clgn Calmegin in Danio rerio

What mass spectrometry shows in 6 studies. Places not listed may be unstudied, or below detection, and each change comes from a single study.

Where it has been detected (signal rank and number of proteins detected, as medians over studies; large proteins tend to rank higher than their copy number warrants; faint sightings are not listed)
  sperm | no. 71 of 4700 (1 study)
  testis | no. 220 of 1100 (1 study)
  eye | no. 650 of 2700 (1 study)
  atrium | no. 1400 of 5300 (1 study)
  larval trunk | no. 1600 of 5700 (1 study)
  ventricle | no. 1600 of 5000 (1 study)
  PAC2 cells | no. 3000 of 6400 (1 study)